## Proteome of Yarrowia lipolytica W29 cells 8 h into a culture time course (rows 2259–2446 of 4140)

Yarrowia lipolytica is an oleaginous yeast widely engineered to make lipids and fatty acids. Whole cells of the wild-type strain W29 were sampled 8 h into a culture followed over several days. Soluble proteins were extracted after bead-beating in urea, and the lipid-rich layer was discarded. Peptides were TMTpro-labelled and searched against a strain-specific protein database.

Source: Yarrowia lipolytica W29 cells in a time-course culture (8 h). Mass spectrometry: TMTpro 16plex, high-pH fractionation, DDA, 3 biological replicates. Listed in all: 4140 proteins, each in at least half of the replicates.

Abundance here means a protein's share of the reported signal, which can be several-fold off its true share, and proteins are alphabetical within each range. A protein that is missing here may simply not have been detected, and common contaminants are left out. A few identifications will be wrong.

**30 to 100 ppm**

| id | name |
| --- | --- |
| ACO4 | Note:Similar to POX2 Acyl-coenzyme A oxidase 2 (Yarrowia lipolytica (strain CLIB 122 / E 150)) |
| ALG11 | Note:Similar to ALG11 GDP-Man:Man(3)GlcNAc(2)-PP-Dol alpha-1,2-mannosyltransferase (Yarrowia lipolytica (strain CLIB 122 / E 150)) |
| ALG2 | Note:Similar to ALG2 Alpha-1,3/1,6-mannosyltransferase ALG2 (Yarrowia lipolytica (strain CLIB 122 / E 150)) |
| ALO1 | Note:Similar to ALO1 D-arabinono-1,4-lactone oxidase (Yarrowia lipolytica (strain CLIB 122 / E 150)) |
| ATG27 | Note:Similar to ATG27 Autophagy-related protein 27 (Yarrowia lipolytica (strain CLIB 122 / E 150)) |
| ATP18 | Note:Similar to ATP18 ATP synthase subunit J, mitochondrial (Yarrowia lipolytica (strain CLIB 122 / E 150)) |
| ATP25 | Note:Similar to ATP25 ATPase synthesis protein 25, mitochondrial (Yarrowia lipolytica (strain CLIB 122 / E 150)) |
| BBP | Note:Similar to BBP Branchpoint-bridging protein (Yarrowia lipolytica (strain CLIB 122 / E 150)) |
| BUD32 | Note:Similar to BUD32 EKC/KEOPS complex subunit BUD32 (Yarrowia lipolytica (strain CLIB 122 / E 150)) |
| CBP4 | Note:Similar to CBP4 Assembly factor CBP4 (Yarrowia lipolytica (strain CLIB 122 / E 150)) |
| CFT1 | Note:Similar to CFT1 Protein CFT1 (Yarrowia lipolytica (strain CLIB 122 / E 150)) |
| CNB1 | Note:Similar to CNB1 Calcineurin subunit B (Yarrowia lipolytica (strain CLIB 122 / E 150)) |
| CWC15 | Note:Similar to CWC15 Pre-mRNA-splicing factor CWC15 (Yarrowia lipolytica (strain CLIB 122 / E 150)) |
| DBP10 | Note:Similar to DBP10 ATP-dependent RNA helicase DBP10 (Yarrowia lipolytica (strain CLIB 122 / E 150)) |
| EXO70 | Note:Similar to EXO70 Exocyst complex protein EXO70 (Yarrowia lipolytica (strain CLIB 122 / E 150)) |
| EXO84 | Note:Similar to EXO84 Exocyst complex component EXO84 (Yarrowia lipolytica (strain CLIB 122 / E 150)) |
| FEN1 | Note:Similar to FEN1 Flap endonuclease 1 (Yarrowia lipolytica (strain CLIB 122 / E 150)) |
| FIP1 | Note:Similar to FIP1 Pre-mRNA polyadenylation factor FIP1 (Yarrowia lipolytica (strain CLIB 122 / E 150)) |
| HAT1 | Note:Similar to HAT1 Histone acetyltransferase type B catalytic subunit (Yarrowia lipolytica (strain CLIB 122 / E 150)) |
| LSM3 | Note:Similar to lsm3 Probable U6 snRNA-associated Sm-like protein LSm3 (Schizosaccharomyces pombe (strain 972 / ATCC 24843)) |
| MDE1 | Note:Similar to MDE1 Methylthioribulose-1-phosphate dehydratase (Yarrowia lipolytica (strain CLIB 122 / E 150)) |
| nukm |  |
| OXR1 | Note:Similar to OXR1 Oxidation resistance protein 1 (Yarrowia lipolytica (strain CLIB 122 / E 150)) |
| PEX20 | Note:Similar to PEX20 Peroxisome biogenesis protein 20 (Yarrowia lipolytica (strain CLIB 122 / E 150)) |
| RAI1 | Note:Similar to RAI1 Decapping nuclease RAI1 (Yarrowia lipolytica (strain CLIB 122 / E 150)) |
| SRP101 | Note:Similar to SRP101 Signal recognition particle receptor subunit alpha homolog (Saccharomyces cerevisiae (strain ATCC 204508 / S288c)) |
| TIF6 | Note:Similar to TIF6 Eukaryotic translation initiation factor 6 (Candida albicans (strain SC5314 / ATCC MYA-2876)) |
| TSC10 | Note:Similar to TSC10 3-ketodihydrosphingosine reductase TSC10 (Yarrowia lipolytica (strain CLIB 122 / E 150)) |
| YALI_ATCC20460_A000430.1 | Note:Protein of unknown function |
| YALI_ATCC20460_A001220.1 | Note:Similar to VCL1 Protein VACUOLELESS1 (Arabidopsis thaliana) |
| YALI_ATCC20460_A001910.1 | Note:Similar to SPBP4H10.16c WHI2-like protein P4H10.16c (Schizosaccharomyces pombe (strain 972 / ATCC 24843)) |
| YALI_ATCC20460_A002090.1 | Note:Protein of unknown function |
| YALI_ATCC20460_A002140.1 | Note:Similar to xanA Alpha-ketoglutarate-dependent xanthine dioxygenase xanA (Emericella nidulans) |
| YALI_ATCC20460_A002170.1 | Note:Protein of unknown function |
| YALI_ATCC20460_A002830.1 | Note:Protein of unknown function |
| YALI_ATCC20460_A002870.1 | Note:Protein of unknown function |
| YALI_ATCC20460_A002900.1 | Note:Similar to btb1 BTB/POZ domain-containing protein 1 (Schizosaccharomyces pombe (strain 972 / ATCC 24843)) |
| YALI_ATCC20460_A003040.1 | Note:Similar to YIP3 Prenylated Rab acceptor 1 (Saccharomyces cerevisiae (strain ATCC 204508 / S288c)) |
| YALI_ATCC20460_A003300.1 | Note:Similar to lnp1 Endoplasmic reticulum junction formation protein lunapark (Schizosaccharomyces pombe (strain 972 / ATCC 24843)) |
| YALI_ATCC20460_A004420.1 | Note:Similar to COPS7B COP9 signalosome complex subunit 7b (Bos taurus) |
| YALI_ATCC20460_A005010.1 | Note:Similar to tho2 THO complex subunit 2 (Schizosaccharomyces pombe (strain 972 / ATCC 24843)) |
| YALI_ATCC20460_A005350.1 | Note:Similar to Nitrophorin Cim l NP (Cimex lectularius) |
| YALI_ATCC20460_A005770.1 | Note:Protein of unknown function |
| YALI_ATCC20460_A005890.1 | Note:Protein of unknown function |
| YALI_ATCC20460_A006110.1 | Note:Protein of unknown function |
| YALI_ATCC20460_A006470.1 | Note:Similar to DAP1 Damage response protein 1 (Saccharomyces cerevisiae (strain ATCC 204508 / S288c)) |
| YALI_ATCC20460_A006690.1 | Note:Similar to HOS3 Histone deacetylase HOS3 (Saccharomyces cerevisiae (strain ATCC 204508 / S288c)) |
| YALI_ATCC20460_A006880.1 | Note:Similar to PHO84 Inorganic phosphate transporter PHO84 (Saccharomyces cerevisiae (strain ATCC 204508 / S288c)) |
| YALI_ATCC20460_B000160.1 | Note:Protein of unknown function |
| YALI_ATCC20460_B001290.1 | Note:Protein of unknown function |
| YALI_ATCC20460_B001390.1 | Note:Similar to cul3 Cullin-3 (Schizosaccharomyces pombe (strain 972 / ATCC 24843)) |
| YALI_ATCC20460_B001460.1 | Note:Protein of unknown function |
| YALI_ATCC20460_B001690.1 | Note:Protein of unknown function |
| YALI_ATCC20460_B001910.1 | Note:Similar to acdh-11 Acyl-CoA dehydrogenase family member 11 (Caenorhabditis elegans) |
| YALI_ATCC20460_B002040.1 | Note:Similar to Acot9 Acyl-coenzyme A thioesterase 9, mitochondrial (Mus musculus) |
| YALI_ATCC20460_B002310.1 | Note:Similar to DIA4 Serine--tRNA ligase, mitochondrial (Saccharomyces cerevisiae (strain ATCC 204508 / S288c)) |
| YALI_ATCC20460_B002660.1 | Note:Similar to ppt1 Serine/threonine-protein phosphatase T (Aspergillus oryzae (strain ATCC 42149 / RIB 40)) |
| YALI_ATCC20460_B003370.1 | Note:Protein of unknown function |
| YALI_ATCC20460_B003440.1 | Note:Similar to chmp5 Charged multivesicular body protein 5 (Dictyostelium discoideum) |
| YALI_ATCC20460_B003750.1 | Note:Protein of unknown function |
| YALI_ATCC20460_B003940.1 | Note:Similar to COX23 Cytochrome c oxidase-assembly factor COX23, mitochondrial (Yarrowia lipolytica (strain CLIB 122 / E 150)) |
| YALI_ATCC20460_B004590.1 | Note:Similar to SRP40 Suppressor protein SRP40 (Saccharomyces cerevisiae (strain ATCC 204508 / S288c)) |
| YALI_ATCC20460_B004740.1 | Note:Similar to gyp1 GTPase-activating protein gyp1 (Schizosaccharomyces pombe (strain 972 / ATCC 24843)) |
| YALI_ATCC20460_B005840.1 | Note:Similar to LSM6 U6 snRNA-associated Sm-like protein LSm6 (Lodderomyces elongisporus (strain ATCC 11503 / CBS 2605 / JCM 1781 / NBRC 1676 / NRRL YB-4239)) |
| YALI_ATCC20460_B005910.1 | Note:Protein of unknown function |
| YALI_ATCC20460_B006040.1 | Note:Similar to HNT1 Adenosine 5'-monophosphoramidase HNT1 (Candida albicans (strain SC5314 / ATCC MYA-2876)) |
| YALI_ATCC20460_B006240.1 | Note:Protein of unknown function |
| YALI_ATCC20460_B006290.1 | Note:Similar to CDC42 Cell division control protein 42 (Saccharomyces cerevisiae (strain ATCC 204508 / S288c)) |
| YALI_ATCC20460_B006310.1 | Note:Similar to UPC2 Sterol uptake control protein 2 (Candida albicans (strain SC5314 / ATCC MYA-2876)) |
| YALI_ATCC20460_B006420.1 | Note:Similar to FSF1 Sideroflexin FSF1 (Saccharomyces cerevisiae (strain ATCC 204508 / S288c)) |
| YALI_ATCC20460_B007610.1 | Note:Protein of unknown function |
| YALI_ATCC20460_B007620.1 | Note:Similar to Adenylate cyclase (Podospora anserina) |
| YALI_ATCC20460_B007950.1 | Note:Protein of unknown function |
| YALI_ATCC20460_B008170.1 | Note:Similar to SPAC22E12.19 Uncharacterized protein C22E12.19 (Schizosaccharomyces pombe (strain 972 / ATCC 24843)) |
| YALI_ATCC20460_B008760.1 | Note:Similar to DUS1 tRNA-dihydrouridine(16/17) synthase |
| YALI_ATCC20460_B008930.1 | Note:Similar to IFM1 Translation initiation factor IF-2, mitochondrial (Saccharomyces cerevisiae (strain ATCC 204508 / S288c)) |
| YALI_ATCC20460_B009440.1 | Note:Similar to YALI0B23122g NAD(P)H-hydrate epimerase (Yarrowia lipolytica (strain CLIB 122 / E 150)) |
| YALI_ATCC20460_C000050.1 | Note:Similar to CAS1 Probable O-acetyltransferase CAS1 (Cryptococcus neoformans var. neoformans serotype D (strain B-3501A)) |
| YALI_ATCC20460_C000540.1 | Note:Similar to SPAC2C4.12c Putative tRNA 2'-phosphotransferase (Schizosaccharomyces pombe (strain 972 / ATCC 24843)) |
| YALI_ATCC20460_C000760.1 | Note:Protein of unknown function |
| YALI_ATCC20460_C001010.1 | Note:Similar to UBP1 Ubiquitin carboxyl-terminal hydrolase 1 (Saccharomyces cerevisiae (strain ATCC 204508 / S288c)) |
| YALI_ATCC20460_C001020.1 | Note:Protein of unknown function |
| YALI_ATCC20460_C001170.1 | Note:Similar to URE2 Protein URE2 (Debaryomyces hansenii (strain ATCC 36239 / CBS 767 / BCRC 21394 / JCM 1990 / NBRC 0083 / IGC 2968)) |
| YALI_ATCC20460_C001340.1 | Note:Similar to WDR26 WD repeat-containing protein 26 homolog (Arabidopsis thaliana) |
| YALI_ATCC20460_C001450.1 | Note:Protein of unknown function |
| YALI_ATCC20460_C001610.1 | Note:Similar to gad8 Serine/threonine-protein kinase gad8 (Schizosaccharomyces pombe (strain 972 / ATCC 24843)) |
| YALI_ATCC20460_C001900.1 | Note:Protein of unknown function |
| YALI_ATCC20460_C002120.1 | Note:Similar to SPAC3H8.02 CRAL-TRIO domain-containing protein C3H8.02 (Schizosaccharomyces pombe (strain 972 / ATCC 24843)) |
| YALI_ATCC20460_C002740.1 | Note:Similar to PHO1 Acid phosphatase PHO1 (Komagataella pastoris) |
| YALI_ATCC20460_C002800.1 | Note:Protein of unknown function |
| YALI_ATCC20460_C003490.1 | Note:Similar to SPBC9B6.11c Probable RNA exonuclease C9B6.11c (Schizosaccharomyces pombe (strain 972 / ATCC 24843)) |
| YALI_ATCC20460_C003980.1 | Note:Protein of unknown function |
| YALI_ATCC20460_C003990.1 | Note:Similar to CRH1 Probable glycosidase CRH1 (Saccharomyces cerevisiae (strain ATCC 204508 / S288c)) |
| YALI_ATCC20460_C004190.1 | Note:Protein of unknown function |
| YALI_ATCC20460_C004230.1 | Note:Similar to smg1 Small nuclear ribonucleoprotein G (Schizosaccharomyces pombe (strain 972 / ATCC 24843)) |
| YALI_ATCC20460_C005480.1 | Note:Similar to vps66 Putative lysophosphatidic acid:oleoyl-CoA acyltransferase (Schizosaccharomyces pombe (strain 972 / ATCC 24843)) |
| YALI_ATCC20460_C006100.1 | Note:Similar to thi4 Probable thiamine biosynthetic bifunctional enzyme (Schizosaccharomyces pombe (strain 972 / ATCC 24843)) |
| YALI_ATCC20460_C007290.1 | Note:Similar to PET8 Putative mitochondrial carrier protein PET8 (Eremothecium gossypii (strain ATCC 10895 / CBS 109.51 / FGSC 9923 / NRRL Y-1056)) |
| YALI_ATCC20460_C007590.1 | Note:Similar to fabG 3-oxoacyl-[acyl-carrier-protein] reductase FabG (Chlamydia trachomatis serovar D (strain ATCC VR-885 / DSM 19411 / UW-3/Cx)) |
| YALI_ATCC20460_C008260.1 | Note:Similar to tim10 Mitochondrial import inner membrane translocase subunit tim10 (Schizosaccharomyces pombe (strain 972 / ATCC 24843)) |
| YALI_ATCC20460_C008840.1 | Note:Similar to cft2 Cleavage factor two protein 2 (Schizosaccharomyces pombe (strain 972 / ATCC 24843)) |
| YALI_ATCC20460_D000900.1 | Note:Protein of unknown function |
| YALI_ATCC20460_D001300.1 | Note:Protein of unknown function |
| YALI_ATCC20460_D001310.1 |  |
| YALI_ATCC20460_D001710.1 | Note:Similar to lhgO L-2-hydroxyglutarate dehydrogenase (Achromobacter aegrifaciens) |
| YALI_ATCC20460_D001880.1 | Note:Similar to SFL1 Transcription factor SFL1 (Candida albicans (strain SC5314 / ATCC MYA-2876)) |
| YALI_ATCC20460_D001960.1 | Note:Similar to SPBC23E6.01c Uncharacterized RNA-binding protein C23E6.01c (Schizosaccharomyces pombe (strain 972 / ATCC 24843)) |
| YALI_ATCC20460_D002140.1 | Note:Similar to AXL2 Axial budding pattern protein 2 (Saccharomyces cerevisiae (strain ATCC 204508 / S288c)) |
| YALI_ATCC20460_D005340.1 | Note:Similar to Ndufaf7 Protein arginine methyltransferase NDUFAF7, mitochondrial (Mus musculus) |
| YALI_ATCC20460_D005680.1 | Note:Similar to RAT1 5'-3' exoribonuclease 2 (Yarrowia lipolytica (strain CLIB 122 / E 150)) |
| YALI_ATCC20460_D006010.1 | Note:Similar to RAM1 Protein farnesyltransferase subunit beta (Pyricularia oryzae (strain 70-15 / ATCC MYA-4617 / FGSC 8958)) |
| YALI_ATCC20460_D006020.1 | Note:Similar to UBX3 UBX domain-containing protein 3 (Saccharomyces cerevisiae (strain ATCC 204508 / S288c)) |
| YALI_ATCC20460_D006310.1 | Note:Similar to DSD1 D-serine dehydratase (Saccharomyces cerevisiae (strain ATCC 204508 / S288c)) |
| YALI_ATCC20460_D006460.1 | Note:Similar to YNL234W Uncharacterized globin-like protein YNL234W (Saccharomyces cerevisiae (strain ATCC 204508 / S288c)) |
| YALI_ATCC20460_D006580.1 | Note:Similar to YALI0D16379g Patatin-like phospholipase domain-containing protein YALI0D16379g (Yarrowia lipolytica (strain CLIB 122 / E 150)) |
| YALI_ATCC20460_D007450.1 | Note:Protein of unknown function |
| YALI_ATCC20460_D007790.1 | Note:Protein of unknown function |
| YALI_ATCC20460_D008940.1 | Note:Protein of unknown function |
| YALI_ATCC20460_D009060.1 | Note:Similar to CDC25 Cell division control protein 25 (Candida albicans (strain SC5314 / ATCC MYA-2876)) |
| YALI_ATCC20460_D009530.1 | Note:Similar to GOS1 Golgi SNAP receptor complex member 1 (Saccharomyces cerevisiae (strain ATCC 204508 / S288c)) |
| YALI_ATCC20460_D009690.1 | Note:Protein of unknown function |
| YALI_ATCC20460_D010240.1 | Note:Similar to PET100 Protein PET100, mitochondrial (Saccharomyces cerevisiae (strain ATCC 204508 / S288c)) |
| YALI_ATCC20460_D010320.1 | Note:Similar to csnD COP9 signalosome complex subunit 4 (Emericella nidulans (strain FGSC A4 / ATCC 38163 / CBS 112.46 / NRRL 194 / M139)) |
| YALI_ATCC20460_D011230.1 | Note:Similar to PEX23 Peroxisomal membrane protein PEX23 (Ogataea parapolymorpha (strain ATCC 26012 / BCRC 20466 / JCM 22074 / NRRL Y-7560 / DL-1)) |
| YALI_ATCC20460_E000060.1 | Note:Similar to LDB19 Protein LDB19 (Eremothecium gossypii (strain ATCC 10895 / CBS 109.51 / FGSC 9923 / NRRL Y-1056)) |
| YALI_ATCC20460_E000800.1 | Note:Similar to NBR9 Endonuclease NBR9 (Saccharomyces cerevisiae (strain ATCC 204508 / S288c)) |
| YALI_ATCC20460_E002430.1 | Note:Protein of unknown function |
| YALI_ATCC20460_E002780.1 | Note:Similar to CYT2 Holocytochrome-c1 synthase (Saccharomyces cerevisiae (strain ATCC 204508 / S288c)) |
| YALI_ATCC20460_E002940.1 | Note:Similar to AFG2 ATPase family gene 2 protein (Saccharomyces cerevisiae (strain ATCC 204508 / S288c)) |
| YALI_ATCC20460_E004010.1 | Note:Similar to MRPS16 Small ribosomal subunit protein bS16m (Saccharomyces cerevisiae (strain ATCC 204508 / S288c)) |
| YALI_ATCC20460_E004370.1 | Note:Similar to LCP5 U3 small nucleolar ribonucleoprotein protein LCP5 (Saccharomyces cerevisiae (strain ATCC 204508 / S288c)) |
| YALI_ATCC20460_E004780.1 | Note:Similar to AMD1 AMP deaminase (Saccharomyces cerevisiae (strain ATCC 204508 / S288c)) |
| YALI_ATCC20460_E004990.1 | Note:Similar to APUM6 Pumilio homolog 6, chloroplastic (Arabidopsis thaliana) |
| YALI_ATCC20460_E005030.1 | Note:Similar to ubc8 Ubiquitin-conjugating enzyme E2 8 (Schizosaccharomyces pombe (strain 972 / ATCC 24843)) |
| YALI_ATCC20460_E005040.1 | Note:Similar to GPI13 GPI ethanolamine phosphate transferase 3 (Eremothecium gossypii (strain ATCC 10895 / CBS 109.51 / FGSC 9923 / NRRL Y-1056)) |
| YALI_ATCC20460_E006620.1 | Note:Similar to Putative ATPase N2B (Haematobia irritans) |
| YALI_ATCC20460_E007140.1 | Note:Similar to PBN1 Protein PBN1 (Yarrowia lipolytica (strain CLIB 122 / E 150)) |
| YALI_ATCC20460_E007750.1 | Note:Similar to POL12 DNA polymerase alpha subunit B (Saccharomyces cerevisiae (strain ATCC 204508 / S288c)) |
| YALI_ATCC20460_E008200.1 | Note:Similar to VPS29 Vacuolar protein sorting-associated protein 29 (Saccharomyces cerevisiae (strain ATCC 204508 / S288c)) |
| YALI_ATCC20460_E008400.1 | Note:Protein of unknown function |
| YALI_ATCC20460_E008680.1 | Note:Similar to ulp1 Ubiquitin-like-specific protease 1 (Schizosaccharomyces pombe (strain 972 / ATCC 24843)) |
| YALI_ATCC20460_E008800.1 | Note:Similar to SPBC31F10.02 Putative esterase C31F10.02 (Schizosaccharomyces pombe (strain 972 / ATCC 24843)) |
| YALI_ATCC20460_E008870.1 | Note:Protein of unknown function |
| YALI_ATCC20460_E009670.1 | Note:Similar to trx Thioredoxin (Neurospora crassa (strain ATCC 24698 / 74-OR23-1A / CBS 708.71 / DSM 1257 / FGSC 987)) |
| YALI_ATCC20460_E009700.1 | Note:Similar to rsd1 RNA-binding protein rsd1 (Schizosaccharomyces pombe (strain 972 / ATCC 24843)) |
| YALI_ATCC20460_E009990.1 | Note:Similar to SPC3 Signal peptidase complex subunit 3 (Yarrowia lipolytica (strain CLIB 122 / E 150)) |
| YALI_ATCC20460_E010440.1 | Note:Similar to NMA1 Nicotinamide/nicotinic acid mononucleotide adenylyltransferase 1 (Saccharomyces cerevisiae (strain ATCC 204508 / S288c)) |
| YALI_ATCC20460_E010540.1 | Note:Protein of unknown function |
| YALI_ATCC20460_E010760.1 | Note:Similar to ECM15 UPF0045 protein ECM15 (Saccharomyces cerevisiae (strain ATCC 204508 / S288c)) |
| YALI_ATCC20460_E011260.1 | Note:Similar to DDB_G0293552 UPF0652 protein (Dictyostelium discoideum) |
| YALI_ATCC20460_E012160.1 | Note:Protein of unknown function |
| YALI_ATCC20460_E012940.1 | Note:Similar to KLLA0B14839g Probable acid phosphatase (Kluyveromyces lactis (strain ATCC 8585 / CBS 2359 / DSM 70799 / NBRC 1267 / NRRL Y-1140 / WM37)) |
| YALI_ATCC20460_E013350.1 | Note:Protein of unknown function |
| YALI_ATCC20460_E013630.1 | Note:Similar to ISA2 Iron-sulfur assembly protein 2 (Saccharomyces cerevisiae (strain ATCC 204508 / S288c)) |
| YALI_ATCC20460_E013650.1 | Note:Similar to RRP40 Exosome complex component RRP40 (Saccharomyces cerevisiae (strain ATCC 204508 / S288c)) |
| YALI_ATCC20460_E014470.1 | Note:Similar to mpo1 2-hydroxy-palmitic acid dioxygenase mpo1 (Schizosaccharomyces pombe (strain 972 / ATCC 24843)) |
| YALI_ATCC20460_F000060.1 | Note:Similar to APL5 AP-3 complex subunit delta (Saccharomyces cerevisiae (strain ATCC 204508 / S288c)) |
| YALI_ATCC20460_F000090.1 | Note:Similar to mpc1 Probable mitochondrial pyruvate carrier 1 (Schizosaccharomyces pombe (strain 972 / ATCC 24843)) |
| YALI_ATCC20460_F000270.1 | Note:Similar to uap2 Splicing factor U2AF-associated protein 2 (Schizosaccharomyces pombe (strain 972 / ATCC 24843)) |
| YALI_ATCC20460_F000530.1 | Note:Similar to AQY2 Aquaporin-2 (Saccharomyces cerevisiae) |
| YALI_ATCC20460_F001280.1 | Note:Protein of unknown function |
| YALI_ATCC20460_F001750.1 | Note:Similar to SPAC24H6.02c Uncharacterized protein C24H6.02c (Schizosaccharomyces pombe (strain 972 / ATCC 24843)) |
| YALI_ATCC20460_F001870.1 | Note:Similar to uba3 NEDD8-activating enzyme E1 catalytic subunit (Dictyostelium discoideum) |
| YALI_ATCC20460_F002780.1 | Note:Similar to TAF4 Transcription initiation factor TFIID subunit 4 (Eremothecium gossypii (strain ATCC 10895 / CBS 109.51 / FGSC 9923 / NRRL Y-1056)) |
| YALI_ATCC20460_F002880.1 | Note:Similar to ARE2 Sterol O-acyltransferase 2 (Candida albicans) |
| YALI_ATCC20460_F003200.1 | Note:Similar to rfc4 Replication factor C subunit 4 (Schizosaccharomyces pombe (strain 972 / ATCC 24843)) |
| YALI_ATCC20460_F003360.1 | Note:Similar to GPI8 GPI-anchor transamidase (Saccharomyces cerevisiae (strain ATCC 204508 / S288c)) |
| YALI_ATCC20460_F004170.1 | Note:Similar to CAB5 Dephospho-CoA kinase CAB5 (Saccharomyces cerevisiae (strain ATCC 204508 / S288c)) |
| YALI_ATCC20460_F004340.1 | Note:Similar to COA1 Cytochrome c oxidase assembly factor 1 (Saccharomyces cerevisiae (strain ATCC 204508 / S288c)) |
| YALI_ATCC20460_F005580.1 | Note:Similar to ret3 Probable coatomer subunit zeta (Schizosaccharomyces pombe (strain 972 / ATCC 24843)) |
| YALI_ATCC20460_F005690.1 | Note:Similar to zfp36l2 mRNA decay activator protein ZFP36L2 (Xenopus tropicalis) |
| YALI_ATCC20460_F006100.1 | Note:Similar to mug71 Diphthine--ammonia ligase (Schizosaccharomyces pombe (strain 972 / ATCC 24843)) |
| YALI_ATCC20460_F006540.1 | Note:Similar to Uchl3 Ubiquitin carboxyl-terminal hydrolase isozyme L3 (Mus musculus) |
| YALI_ATCC20460_F006610.1 | Note:Similar to SGT1 Protein SGT1 (Saccharomyces cerevisiae (strain ATCC 204508 / S288c)) |
| YALI_ATCC20460_F006940.1 | Note:Similar to YPR147C Lipid droplet-associated triacylglycerol lipase (Saccharomyces cerevisiae (strain ATCC 204508 / S288c)) |
| YALI_ATCC20460_F006990.1 | Note:Protein of unknown function |
| YALI_ATCC20460_F007280.1 | Note:Similar to KRE9 Cell wall synthesis protein KRE9 (Candida albicans) |
| YALI_ATCC20460_F007480.1 | Note:Similar to HPC2 Histone promoter control protein 2 (Saccharomyces cerevisiae (strain ATCC 204508 / S288c)) |
| YALI_ATCC20460_F008130.1 | Note:Protein of unknown function |
| YALI_ATCC20460_F009010.2 | Note:Similar to SPBC16E9.10c Uncharacterized AAA domain-containing protein C16E9.10c (Schizosaccharomyces pombe (strain 972 / ATCC 24843)) |
| YALI_ATCC20460_F009440.1 | Note:Similar to PUP3 Proteasome subunit beta type-3 (Saccharomyces cerevisiae (strain ATCC 204508 / S288c)) |
| YALI_ATCC20460_F010200.1 | Note:Similar to CTR1 CUF1-dependent copper transporter 1 (Cryptococcus neoformans var. grubii serotype A (strain H99 / ATCC 208821 / CBS 10515 / FGSC 9487)) |
| YALI_ATCC20460_F010500.1 | Note:Similar to YIM1-1 Protein YIM1-1 (Lachancea thermotolerans (strain ATCC 56472 / CBS 6340 / NRRL Y-8284)) |
| YALI_ATCC20460_F011260.1 | Note:Similar to PKP2 |
| YALI_ATCC20460_F011470.1 | Note:Similar to SPAC4F10.05c Probable octanoyltransferase (Schizosaccharomyces pombe (strain 972 / ATCC 24843)) |
| YALI_ATCC20460_F011790.1 | Note:Similar to PAPA Poly(A) polymerase PAPa (Candida albicans (strain SC5314 / ATCC MYA-2876)) |
| YALI_ATCC20460_F012050.1 | Note:Similar to chsE Chitin synthase E (Aspergillus fumigatus (strain ATCC MYA-4609 / CBS 101355 / FGSC A1100 / Af293)) |
| YALI_ATCC20460_F012570.1 | Note:Similar to KRR1 KRR1 small subunit processome component (Saccharomyces cerevisiae (strain RM11-1a)) |